**CAMLG (Guided entry of tail-anchored proteins factor), Sus scrofa**

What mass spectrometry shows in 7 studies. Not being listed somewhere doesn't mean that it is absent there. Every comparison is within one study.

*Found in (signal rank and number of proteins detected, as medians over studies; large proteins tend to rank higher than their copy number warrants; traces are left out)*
  pituitary gland; rank 2900 of 6400 (1 study)
  left ventricle; rank 2600 of 5000 (1 study)
  granulosa cells; rank 2600 of 4300 (1 study)
  right ventricle; rank 3000 of 5000 (1 study)
  left atrium; rank 3100 of 5200 (1 study)
  caudate nucleus; rank 3200 of 5100 (1 study)
  cerebral cortex; rank 3100 of 4600 (1 study)
  longissimus dorsi muscle; rank 3500 of 5100 (1 study)
  pancreatic ductal organoids; rank 4500 of 8300 (1 study)
  pancreas; rank 4500 of 6900 (1 study)